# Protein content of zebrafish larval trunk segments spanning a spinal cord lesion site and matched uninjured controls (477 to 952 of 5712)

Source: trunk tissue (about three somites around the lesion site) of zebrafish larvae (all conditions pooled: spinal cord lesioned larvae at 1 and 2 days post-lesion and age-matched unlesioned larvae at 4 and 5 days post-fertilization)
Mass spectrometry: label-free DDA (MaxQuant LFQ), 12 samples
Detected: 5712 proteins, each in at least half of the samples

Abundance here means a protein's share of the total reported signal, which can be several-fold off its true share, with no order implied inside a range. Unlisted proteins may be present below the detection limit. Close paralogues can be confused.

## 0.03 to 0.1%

| gene | protein name |
| --- | --- |
| acaa2 | Acetyl-CoA acyltransferase 2 |
| actn2b | Actinin, alpha 2b |
| actr3 | Actin-related protein 3 |
| apoa4b.3 | Apolipoprotein A-IV b, tandem duplicate 2 |
| apoba | Apolipoprotein Ba |
| atp5f1 | ATP synthase peripheral stalk-membrane subunit b |
| btf3 | Transcription factor BTF3 |
| CABZ01073334.1 | Far upstream element (FUSE)-binding protein 3 |
| casq2 | Calsequestrin |
| cct3 | T-complex protein 1 subunit gamma |
| cct7 | T-complex protein 1 subunit eta |
| cltca | Clathrin heavy chain |
| cox5ab | Cytochrome c oxidase subunit 5Ab |
| cox7a2l | Cytochrome c oxidase subunit 7A2-like, mitochondrial |
| cyc | Cytochrome c |
| cyc1 | Cytochrome c-1 |
| dbi | Diazepam-binding inhibitor (GABA receptor modulator, acyl-CoA binding protein) |
| ddost | Dolichyl-diphosphooligosaccharide--protein glycosyltransferase 48 kDa subunit |
| echs1 | Enoyl CoA hydratase, short chain, 1, mitochondrial |
| eef1da | Eukaryotic translation elongation factor 1 delta a (guanine nucleotide exchange protein) |
| eif4bb | Eukaryotic translation initiation factor 4Bb |
| epdl2 | Ependymin-like 2 |
| epyc | Epiphycan |
| fabp11a | Fatty acid binding protein 11a |
| FP102272.1 | Clathrin light chain |
| fth1a | Ferritin |
| golgb1 | Golgin B1 |
| got2a | Aspartate aminotransferase, mitochondrial |
| gpib | Glucose-6-phosphate isomerase |
| hadh | Hydroxyacyl-CoA dehydrogenase |
| hadhab | Hydroxyacyl-CoA dehydrogenase trifunctional multienzyme complex subunit alpha b |
| hibadhb | 3-hydroxyisobutyrate dehydrogenase |
| hsp90aa1.2 | Heat shock protein 90, alpha (cytosolic), class A member 1, tandem duplicate 2 |
| idh3b | Isocitrate dehydrogenase |
| larp4aa | La ribonucleoprotein 4Aa |
| LOC557217 | 6.8 kDa mitochondrial proteolipid-like |
| me3 | Malic enzyme |
| msna | Moesin a |
| murcb | Caveolae-associated protein 4b |
| mvp | Major vault protein |
| mybpc2b | Myosin-binding protein Cb |
| myl12.1 | Myosin, light chain 12, genome duplicate 1 |
| ncor2 | Nuclear receptor corepressor 2 |
| ndufa9a | NADH:ubiquinone oxidoreductase subunit A9a |
| ndufb4 | NADH dehydrogenase (Ubiquinone) 1 beta subcomplex, 4 |
| ndufs1 | INO80 complex subunit D-B |
| nek7 | NIMA (Never in mitosis gene a)-related kinase 7 |
| npm2b | Nucleophosmin/nucleoplasmin, 2b |
| nt5dc2 | 5-nucleotidase domain-containing 2 |
| pds5b | PDS5 cohesin-associated factor B |
| pfkma | ATP-dependent 6-phosphofructokinase |
| pfn2l | Profilin |
| phb | Prohibitin |
| plecb | Plectin b |
| ppl | Periplakin |
| prx | Periaxin |
| psma8 | Proteasome subunit alpha type |
| psmb5 | Proteasome subunit beta |
| puf60b | Poly(U)-binding-splicing factor PUF60-B |
| rab2a | RAB2A, member RAS oncogene family |
| rbm39a | RNA-binding motif protein 39a |
| rock2b | Rho-associated protein kinase |
| rpl28 | Ribosomal protein L28 |
| rpl38 | Ribosomal protein L38 |
| rpn1 | Dolichyl-diphosphooligosaccharide--protein glycosyltransferase subunit 1 |
| rps28 | Small ribosomal subunit protein eS28 |
| ryr3 | Ryanodine receptor 3 |
| sart1 | Spliceosome-associated factor 1, recruiter of U4/U6.U5 tri-snRNP |
| serbp1b | SERPINE1 mRNA-binding protein 1b |
| sf3b3 | Splicing factor 3B subunit 3 |
| sh3bgr | SH3 domain-binding glutamate-rich protein |
| si:ch211-153b23.5 | Si:ch211-153b23.5 |
| si:ch211-288g17.3 | Chromosomal protein D1 |
| si:dkey-185m8.2 | Si:dkey-185m8.2 |
| si:dkey-251i10.2 | Si:dkey-251i10.2 |
| sod2 | Superoxide dismutase |
| ssr1 | Signal sequence receptor, alpha |
| syncrip | Synaptotagmin-binding, cytoplasmic RNA-interacting protein |
| taldo1 | Transaldolase |
| tfa | Serotransferrin |
| tmod4 | Sk-tropomodulin |
| tuba8l3 | Tubulin alpha chain |
| txlnbb | Taxilin beta b |
| uchl1 | Ubiquitin carboxyl-terminal hydrolase |
| uqcrc2b | Ubiquinol-cytochrome c reductase core protein 2b |
| usp7 | Ubiquitin-specific peptidase 7 (herpes virus-associated) |
| vat1 | Synaptic vesicle membrane protein VAT-1 homolog |
| vcanb | Versican b |
| vcla | Vinculin a |
| vcp | Transitional endoplasmic reticulum ATPase |
| wu:fb80c09 | Dynamin-type G domain-containing protein |
| ywhaqb | Tryosine 3-monooxygenase/tryptophan 5-monooxygenase activation protein, zeta polypeptide |
| zgc:162944 | Uncharacterized protein LOC569993 |
| zgc:85975 | Cytoskeleton-associated protein 4 |
| zgc:86725 | Actin alpha cardiac muscle 1a |

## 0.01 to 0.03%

| symbol | protein |
| --- | --- |
| A0A2R8Q3D1 | Uncharacterized protein |
| A0A2R8QB14 | Uncharacterized protein |
| aass | Aminoadipate-semialdehyde synthase |
| acadm | Acyl-CoA dehydrogenase medium chain |
| acadvl | Acyl-CoA dehydrogenase very long chain |
| acta2 | Actin alpha 2, smooth muscle |
| actn1 | Actinin, alpha 1 |
| adss2 | Adenylosuccinate synthetase isozyme 2 |
| ago3 | Protein argonaute-3 |
| agt | Angiotensinogen |
| aifm1 | Apoptosis-inducing factor mitochondrion-associated 1 |
| aim1b | Crystallin beta-gamma domain-containing 1b |
| akap12b | A kinase (PRKA) anchor protein 12b |
| akt2 | Non-specific serine/threonine protein kinase |
| aldh3a2b | Aldehyde dehydrogenase |
| aldh4a1 | Delta-1-pyrroline-5-carboxylate dehydrogenase, mitochondrial |
| aldh6a1 | Aldehyde dehydrogenase 6 family, member A1 |
| aldh9a1a | 4-trimethylaminobutyraldehyde dehydrogenase A |
| aldob | Fructose-bisphosphate aldolase B |
| ankrd1b | Ankyrin repeat domain 1b (cardiac muscle) |
| ano10a | Anoctamin |
| anp32b | Acidic (leucine-rich) nuclear phosphoprotein 32 family, member B |
| anp32e | Acidic leucine-rich nuclear phosphoprotein 32 family member E |
| anxa11a | Annexin |
| anxa11b | Annexin |
| anxa3b | Annexin |
| anxa5b | Annexin |
| ap2b1 | AP complex subunit beta |
| apex1 | DNA repair nuclease APEX1 |
| apobb.2 | Apolipoprotein Bb, tandem duplicate 2 |
| apoc1l | Apolipoprotein C-I |
| apoea | Apolipoprotein Ea |
| aqp3a | Aqp3 protein |
| arpc5b | Actin-related protein 2/3 complex subunit 5 |
| asph | Aspartate beta-hydroxylase |
| atp1a1a.1 | Sodium/potassium-transporting ATPase subunit alpha |
| atp1a1a.3 | Sodium/potassium-transporting ATPase subunit alpha |
| atp2b4 | Calcium-transporting ATPase |
| atp5e | ATP synthase F1 subunit epsilon |
| atp5ib | ATP synthase subunit e, mitochondrial |
| atp5if1a | ATPase inhibitor A, mitochondrial |
| atp6v1g1 | V-type proton ATPase subunit G |
| bcam | Basal cell adhesion molecule (Lutheran blood group) |
| bcl2l13 | BCL2-like 13 |
| bsg | Basigin |
| btf3l4 | Transcription factor BTF3 homolog 4 |
| calb2b | Calbindin 2b |
| calub | Calumenin-B |
| camk2g1 | Calcium/calmodulin-dependent protein kinase (CaM kinase) II gamma 1 |
| capn2a | Calpain 2, (m/II) large subunit a |
| capn3b | Calpain 3b |
| capns1a | Calpain, small subunit 1 a |
| capns1b | Calpain, small subunit 1 b |
| caspb | Caspase b |
| casq1b | Calsequestrin |
| cav1 | Caveolin |
| cd82a | Tetraspanin |
| cdh17 | Cadherin 17, LI cadherin (liver-intestine) |
| cdk5rap3 | CDK5 regulatory subunit-associated protein 3 |
| ces2 | Carboxylic ester hydrolase |
| cisd1 | CDGSH iron sulfur domain 1 |
| ckap5 | Cytoskeleton-associated protein 5 |
| clu | Clusterin |
| cmya5 | Cardiomyopathy-associated 5 |
| cnbpa | CCHC-type zinc finger, nucleic acid-binding protein a |
| cndp2 | Carnosine dipeptidase 2 |
| cnn2 | Calponin |
| cnp | 2,3-cyclic nucleotide 3 phosphodiesterase |
| col22a1 | Collagen, type XXII, alpha 1 |
| col4a6 | Collagen, type IV, alpha 6 |
| col6a2 | Collagen, type VI, alpha 2 |
| col6a6 | Collagen, type VI, alpha 4a |
| col8a1a | Collagen, type VIII, alpha 1a |
| col9a2 | Procollagen, type IX, alpha 2 |
| col9a3 | Collagen, type IX, alpha 3 |
| copb2 | Coatomer subunit beta |
| copz2 | Coatomer subunit zeta |
| coq8a | Atypical kinase COQ8A, mitochondrial |
| coro1ca | Coronin-1C-A |
| cox6b2 | Cytochrome c oxidase subunit |
| cplx2 | Complexin 2 |
| cpne1 | Copine I |
| crbn | Protein cereblon |
| cse1l | Exportin-2 |
| csnk2b | Casein kinase II subunit beta |
| ctbp1 | C-terminal-binding protein 1 |
| Ctnna2 | Catenin alpha-2 |
| ctsba | Cathepsin B |
| ctsd | Cathepsin D |
| cttn | Cortactin |
| dag1 | Dystroglycan 1 |
| dcn | Decorin |
| ddx39aa | DEAD (Asp-Glu-Ala-Asp) box polypeptide 39Aa |
| decr1 | 2,4-dienoyl CoA reductase 1, mitochondrial |
| desmb | Desmin b |
| dhx9 | DEAH (Asp-Glu-Ala-His) box helicase 9 |
| dlat | Acetyltransferase component of pyruvate dehydrogenase complex |
| dpysl3 | Dihydropyrimidinase-related protein 3 |
| dspb | Desmoplakin-B |
| dvl3a | Dishevelled segment polarity protein 3a |
| eci1 | Enoyl-CoA delta isomerase 1 |
| edf1 | Endothelial differentiation-related factor 1 homolog |
| eef2l2 | Eukaryotic translation elongation factor 2b |
| eftud2 | Elongation factor Tu GTP-binding domain-containing 2 |
| ehd1b | EH-domain containing 1 |
| eif2s3 | Eukaryotic translation initiation factor 2 subunit 3 |
| eif3a | Eukaryotic translation initiation factor 3 subunit A |
| eif3c | Eukaryotic translation initiation factor 3 subunit C |
| eif4a3 | Eukaryotic initiation factor 4A-III |
| eif4h | Eukaryotic translation initiation factor 4h |
| elavl4 | ELAV-like protein 4 |
| emc7 | Endoplasmic reticulum membrane protein complex subunit 7 |
| epcam | Epithelial cell adhesion molecule |
| eprs | Glutamyl-prolyl-tRNA synthetase |
| eps15l1a | Epidermal growth factor receptor pathway substrate 15-like 1a |
| etfb | Electron transfer flavoprotein subunit beta |
| etfdh | Electron transfer flavoprotein-ubiquinone oxidoreductase |
| f13a1b | Coagulation factor XIII, A1 polypeptide b |
| fam129bb | Niban apoptosis regulator 2b |
| fbl | Fibrillarin |
| fbxo2 | F-box only protein 2 |
| fi16e01 | Uncharacterized protein LOC327541 |
| fkbp11 | Peptidylprolyl isomerase |
| fkbp15b | Peptidylprolyl isomerase |
| fkbp2 | Peptidylprolyl isomerase |
| flna | Uncharacterized protein |
| flnca | Filamin C, gamma a (actin-binding protein 280) |
| flot1b | Flotillin |
| fmoda | Fibromodulin a |
| fn1a | Fibronectin 1a |
| fubp1 | Far upstream element (FUSE)-binding protein 1 |
| gale | UDP-glucose 4-epimerase |
| gapdh-2 | Glyceraldehyde-3-phosphate dehydrogenase 2 |
| gatd3 | Glutamine amidotransferase-like class 1 domain-containing protein 3, mitochondrial |
| gch2 | GTP cyclohydrolase 2 |
| gcn1l1 | GCN1 activator of EIF2AK4 |
| gnai2a | Guanine nucleotide binding protein (G protein), alpha inhibiting activity polypeptide 2 |
| gnb1b | Gnb1l protein |
| gpia | Glucose-6-phosphate isomerase |
| gspt1l | G1 to S phase transition 1 |
| gstm | Glutathione S-transferase mu, tandem duplicate 1 |
| gstr1 | Glutathione S-transferase rho |
| gys1 | Glycogen [starch] synthase |
| hacd3 | Very-long-chain (3R)-3-hydroxyacyl-CoA dehydratase |
| hagh | Hydroxyacylglutathione hydrolase, mitochondrial |
| hbbe2 | Embryonic globin beta e2 |
| hhatla | Hedgehog acyltransferase-like, a |
| hhla2a.1 | HERV-H LTR-associating 2a, tandem duplicate 1 |
| hmbsb | Hydroxymethylbilane synthase, b |
| hmga1a | High mobility group AT-hook 1a |
| hmgb1b | High mobility group box 1b |
| hn1l | Jupiter microtubule-associated homolog 2 |
| hnrnpk | Heterogeneous nuclear ribonucleoprotein K |
| hnrnpub | Heterogeneous nuclear ribonucleoprotein Ub |
| hnrnpul1 | Heterogeneous nuclear ribonucleoprotein U-like 1 |
| hnrpdl | Heterogeneous nuclear ribonucleoprotein D-like |
| hnrpl | Heterogeneous nuclear ribonucleoprotein L |
| hp1bp3 | Heterochromatin protein 1,-binding protein 3 |
| hrsp12 | Reactive intermediate imine deaminase A homolog |
| hsdl2 | Hydroxysteroid dehydrogenase-like protein 2 |
| hspb1 | Heat shock protein 1 |
| iars | Isoleucyl-tRNA synthetase |
| idh3a | Isocitrate dehydrogenase |
| idh3g | Isocitrate dehydrogenase |
| ifitm1 | IFITM1 |
| igf2bp3 | Insulin-like growth factor 2 mRNA-binding protein 3 |
| igfn1.1 | Immunoglobulin-like and fibronectin type III domain-containing 1, tandem duplicate 1 |
| ilf3 | Interleukin enhancer-binding factor 3 homolog |
| im:7150988 | Golgi-associated plant pathogenesis-related protein 1 |
| itgav | Integrin, alpha V |
| itih2 | Inter-alpha-trypsin inhibitor heavy chain 2 |
| itih3a | Inter-alpha-trypsin inhibitor heavy chain 3a |
| ivd | Isovaleryl Coenzyme A dehydrogenase |
| jupa | Junction plakoglobin a |
| khsrp | KH-type-splicing regulatory protein |
| klhl41b | Kelch-like protein 41b |
| kpnb1 | Karyopherin (importin) beta 1 |
| krt94 | Keratin 94 |
| ktn1 | Kinectin 1 |
| lamb4 | Laminin subunit beta-4 |
| lamc1 | Laminin subunit gamma-1 |
| lamp1 | Lysosomal-associated membrane protein 1b |
| lamp2 | Lysosomal-associated membrane protein 2 |
| larp4b | La ribonucleoprotein 4B |
| lasp1 | LIM and SH3 protein 1 |
| lcp1 | Plastin-2 |
| ldb3a | LIM domain-binding 3a |
| lmna | Lamin A |
| lmnb1 | Lamin B1 |
| lrpap1 | Low density lipoprotein receptor-related protein-associated protein 1 |
| lrpprc | Leucine-rich pentatricopeptide repeat-containing |
| lsm5 | U6 snRNA-associated Sm-like protein LSm5 |
| lum | Lumican |
| map1sa | Microtubule-associated protein 1Sa |
| mapre1b | Microtubule-associated protein, RP/EB family, member 1 |
| marcksl1b | MARCKS-related protein 1-B |
| matn3b | Matrilin-3b |
| mcm4 | DNA helicase |
| mdh1aa | Malate dehydrogenase |
| mif | Macrophage migration inhibitory factor |
| mogs | Mannosyl-oligosaccharide glucosidase |
| mtdha | Metadherin a |
| mybpc3 | Myosin-binding protein C3 |
| myh11a | Myosin, heavy chain 11a, smooth muscle |
| myl12.2 | Myosin, light chain 12, genome duplicate 2 |
| naga | Alpha-galactosidase |
| nap1l1 | Nap1l1 protein |
| nars | Asparaginyl-tRNA synthetase |
| nat10 | RNA cytidine acetyltransferase |
| ncbp3 | Nuclear cap-binding protein subunit 3 |
| ndrg1a | N-myc downstream regulated gene 1 protein, ndrg1 |
| ndrg2 | Protein NDRG2 |
| ndufa10 | NADH dehydrogenase [ubiquinone] 1 alpha subcomplex subunit 10, mitochondrial |
| ndufa12 | NADH dehydrogenase [ubiquinone] 1 alpha subcomplex subunit 12 |
| ndufa4l | NADH dehydrogenase (Ubiquinone) 1 alpha subcomplex 4, like |
| ndufa5 | NADH:ubiquinone oxidoreductase subunit A5 |
| ndufa8 | NADH dehydrogenase [ubiquinone] 1 alpha subcomplex subunit 8 |
| ndufab1a | Acyl carrier protein |
| ndufab1b | Acyl carrier protein |
| ndufb10 | NADH:ubiquinone oxidoreductase subunit B10 |
| ndufb3 | NADH:ubiquinone oxidoreductase subunit B3 |
| ndufb6 | NADH:ubiquinone oxidoreductase subunit B |
| ndufb9 | NADH dehydrogenase (Ubiquinone) 1 beta subcomplex, 9 |
| ndufc2 | NADH dehydrogenase [ubiquinone] 1 subunit C2 |
| ndufs2 | NADH:ubiquinone oxidoreductase core subunit S2 |
| ndufs3 | NADH:ubiquinone oxidoreductase core subunit S3 |
| neff1 | Uncharacterized protein LOC321113 |
| nes | Nestin |
| nhp2l1b | Ribonucloprotein |
| nipsnap2 | Protein NipSnap homolog 2 |
| nop56 | Nucleolar protein 56 |
| nop58 | NOP58 ribonucleoprotein homolog (yeast) |
| npepps | Aminopeptidase |
| nrap | Nebulin-related-anchoring protein |
| pa2g4a | Novel protein similar to human proliferation-associated 2G4 protein (PA2G4) |
| pa2g4b | Proliferation-associated 2G4, b |
| pabpc1a | Polyadenylate-binding protein 1A |
| pafah1b1a | Lissencephaly-1 homolog A |
| pak2a | Non-specific serine/threonine protein kinase |
| palm1a | Paralemmin 1a |
| palm2akap2 | PALM2-AKAP2 fusion |
| pam | Peptidylglycine alpha-amidating monooxygenase |
| pcca | Propionyl-CoA carboxylase subunit alpha |
| pcxa | Pyruvate carboxylase |
| pdcd4a | Programmed cell death 4a |
| pdia6 | Protein disulfide isomerase family A, member 6 |
| pdlim1 | PDZ and LIM domain 1 (elfin) |
| pds5a | Sister chromatid cohesion protein PDS5 homolog A |
| pfas | Phosphoribosylformylglycinamidine synthase |
| pfdn1 | Prefoldin subunit 1 |
| pfdn6 | Prefoldin subunit 6 |
| pgam5 | Serine/threonine-protein phosphatase PGAM5, mitochondrial |
| pgm1 | Phosphoglucomutase 1 |
| pgrmc1 | Progesterone receptor membrane component 1 |
| phb2a | Prohibitin |
| pkp4 | Plakophilin 4 |
| pls3 | Plastin-3 |
| plxnc1 | Plexin C1 |
| pogzb | Pogo transposable element-derived with ZNF domain b |
| polr2a | DNA-directed RNA polymerase subunit |
| polr2c | Polymerase (RNA) II (DNA directed) polypeptide C |
| ppa1b | Inorganic pyrophosphatase 1b |
| ppfia3 | PTPRF-interacting protein alpha 3 |
| ppp1caa | Serine/threonine-protein phosphatase |
| ppp2r1a | Protein phosphatase 2, regulatory subunit A, beta a |
| ppp2r1b | Protein phosphatase 2 (Formerly 2A), regulatory subunit A, beta isoform |
| ppp3r1b | Protein phosphatase 3 (formerly 2B), regulatory s1ubunit B, alpha isoform, b |
| prdx1 | Peroxiredoxin |
| prdx4 | Peroxiredoxin |
| prdx6 | Peroxiredoxin |
| prkcda | Protein kinase C delta type |
| prpf8 | Pre-mRNA-processing factor 8 |
| psma1 | Proteasome subunit alpha type |
| psma6a | Proteasome subunit alpha type |
| psmb1 | Proteasome subunit beta type-1 |
| psmc3 | Proteasome 26S subunit, ATPase 3 |
| psmc4 | Novel protein (Zgc:63709) |
| psmc6 | 26S protease regulatory subunit S10B |
| psmd1 | 26S proteasome non-ATPase regulatory subunit 1 |
| psmd3 | Proteasome (Prosome, macropain) 26S subunit, non-ATPase, 3 |
| psmd6 | Proteasome 26S subunit, non-ATPase 6 |
| psmd7 | Proteasome (Prosome, macropain) 26S subunit, non-ATPase, 7 (Mov34 homolog) |
| psme3 | Proteasome activator subunit 3 |
| ptges3b | Prostaglandin E synthase 3b (cytosolic) |
| rab27a | RAB27A, member RAS oncogene family |
| ranbp1 | RAN-binding protein 1 |
| rap1b | Ras-related protein Rap-1b |
| rbm4.2 | RNA-binding motif protein 4.2 |
| rbmx | RNA-binding motif protein, X chromosome |
| rcn3 | Reticulocalbin 3, EF-hand calcium-binding domain |
| retsatl | Inactive all-trans-retinol 13,14-reductase |
| rnf181 | E3 ubiquitin-protein ligase RNF181 |
| rpa1 | Replication protein A 70 kDa DNA-binding subunit |
| rpn2 | Dolichyl-diphosphooligosaccharide--protein glycosyltransferase subunit 2 |
| rps21 | Small ribosomal subunit protein eS21 |
| rps27.1 | 40S ribosomal protein S27 |
| rrbp1a | Ribosome-binding protein 1a |
| ryr1b | Ryanodine receptor 1b (skeletal) |
| safb | Scaffold attachment factor B |
| sar1ab | Secretion-associated, Ras-related GTPase 1Ab |
| scp2a | Sterol carrier protein 2 |
| sdha | Succinate dehydrogenase [ubiquinone] flavoprotein subunit, mitochondrial |
| sdhb | Succinate dehydrogenase [ubiquinone] iron-sulfur subunit, mitochondrial |
| sdpra | Caveolae-associated protein 2a |
| sec61b | Protein transport protein Sec61 subunit beta |
| serpina1 | Serine (Or cysteine) proteinase inhibitor, clade A (Alpha-1 antiproteinase, antitrypsin), member 1 |
| serpinh1a | Serpin peptidase inhibitor, clade H (heat shock protein 47), member 1a |
| sfpq | Splicing factor proline/glutamine-rich |
| si:ch211-243g18.2 | Si:ch211-243g18.2 |
| si:ch211-251b21.1 | Glutamate receptor |
| si:ch211-286o17.1 | Si:ch211-286o17.1 |
| si:ch73-368j24.11 | Histone H1 |
| si:dkey-11m19.5 | Si:dkey-11m19.5 |
| si:dkey-238c7.16 | Novel protein |
| si:dkey-32n7.4 | Si:dkey-32n7.4 |
| si:dkey-56m19.5 | Si:dkey-56m19.5 |
| si:rp71-17i16.4 |  |
| si:rp71-45k5.4 | Proteasome subunit alpha type |
| slc25a11 | Solute carrier family 25 member 11 |
| slc25a42 | Mitochondrial coenzyme A transporter SLC25A42 |
| smc1al | Structural maintenance of chromosomes protein |
| smyd1b | Histone methyltransferase SmyD1b |
| snrpd1 | Small nuclear ribonucleoprotein Sm D1 |
| snw1 | SNW domain-containing 1 |
| snx2 | Sorting nexin 2 |
| sptb | Spectrin beta chain |
| srsf3a | Serine and arginine-rich-splicing factor 3a |
| srsf6a | Serine and arginine-rich-splicing factor 6a |
| ssuh2 | Protein SSUH2 homolog |
| stip1 | Stress-induced phosphoprotein 1 |
| sumo2 | Small ubiquitin-related modifier 2 |
| synpo2la | Synaptopodin 2-like a |
| taf15 | TAF15 RNA polymerase II, TATA box-binding protein (TBP)-associated factor |
| tagln2 | Transgelin |
| tars | Threonyl-tRNA synthetase |
| tcp1 | T-complex 1 |
| tfap2a | Transcription factor AP-2 alpha |
| tgm1l1 | Transglutaminase 1-like 1 |
| timm44 | Mitochondrial import inner membrane translocase subunit TIM44 |
| timm9 | Mitochondrial import inner membrane translocase subunit Tim9 |
| tln1 | Talin 1 |
| tln2a | Talin 2a |
| tmed10 | Tmed10 protein |
| tmpob | Thymopoietin b |
| tnni1c | Troponin I, skeletal, slow c |
| tnnt2c | Slow troponin T |
| tpd52l2b | Tpd52-like 2b |
| trappc8 | Trafficking protein particle complex 8 |
| tuba8l | Tubulin alpha chain |
| tuba8l2 | Tubulin alpha chain |
| tubb1 | Tubulin beta chain |
| tufm | Elongation factor Tu |
| txndc5 | Thioredoxin domain-containing 5 |
| uba1 | Ubiquitin-like modifier-activating enzyme 1 |
| ubap2b | Ubiquitin-associated protein 2b |
| ube2v1 | Ubiquitin-conjugating enzyme E2 variant 1 |
| uggt1 | UDP-glucose glycoprotein glucosyltransferase 1 |
| ugp2a | UTP--glucose-1-phosphate uridylyltransferase |
| ugp2b | UTP--glucose-1-phosphate uridylyltransferase |
| ugt1b4 | UDP-glucuronosyltransferase |
| unc45b | Protein unc-45 homolog B |
| uqcrc2a | Ubiquinol-cytochrome c reductase core protein 2a |
| utrn | Utrophin |
| vamp3 | Vesicle-associated membrane protein 3 (Cellubrevin) |
| vapb | VAMP (vesicle-associated membrane protein)-associated protein B and C |
| vimr2 | Vimentin-related 2 |
| vps35 | Vacuolar protein sorting-associated protein 35 |
| vtg1 | Vitellogenin 1 |
| wu:fi32a11 | Uncharacterized protein LOC550501 precursor |
| xirp1 | Xin actin-binding repeat-containing protein 1 |
| xirp2a | Xin actin-binding repeat-containing 2a |
| xirp2b | Xin actin-binding repeat-containing 2b |
| ywhabl | Tyrosine 3-monooxygenase/tryptophan 5-monooxygenase activation protein, beta polypeptide-like |
| ywhae2 | Tyrosine 3-monooxygenase/tryptophan 5-monooxygenase activation protein, epsilon polypeptide 2 |
| ywhah | Tyrosine 3-monooxygenase/tryptophan 5-monooxygenase activation protein, eta polypeptide |
| ywhaqa | Tyrosine 3-monooxygenase/tryptophan 5-monooxygenase activation protein, theta polypeptide a |
| zgc:110843 | Uncharacterized protein LOC541492 |
| zgc:66156 |  |
| zgc:77517 | Keratin 18b |
| zgc:92380 | Zgc:92380 |
| zgc:92868 | 60S ribosomal protein L29 |